**Yipf6, Protein YIPF6, Rattus norvegicus**

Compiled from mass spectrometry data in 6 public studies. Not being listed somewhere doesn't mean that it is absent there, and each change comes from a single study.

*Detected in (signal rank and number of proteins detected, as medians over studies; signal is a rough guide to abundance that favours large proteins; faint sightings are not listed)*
- submandibular gland; #2700 of 4700 (1 study)
- INS-1E cells; #4500 of 10000 (1 study)
- kidney tubules; #3800 of 5900 (1 study)
- glomerulus; #4000 of 6200 (1 study)
- cultured neuronal cells; #4100 of 6300 (1 study)

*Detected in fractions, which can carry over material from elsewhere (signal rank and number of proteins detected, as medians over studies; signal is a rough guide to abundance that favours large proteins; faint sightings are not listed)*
- liver, microsomes; #1400 of 5400 (1 study)

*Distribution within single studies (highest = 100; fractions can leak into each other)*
- fractions of INS-1E cells: membranes 100, whole 58, nucleus 53, cytoplasm 13

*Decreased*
- 7-day myotubes vs undifferentiated myoblasts [membrane-enriched fraction of rat L6 myoblast cell line differentiated into myotubes]: 1.3-fold (n=3)

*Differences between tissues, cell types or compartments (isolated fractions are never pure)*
- cytoplasm vs total lysate [Rattus norvegicus INS-1E cells]: 5.7-fold lower (n=3)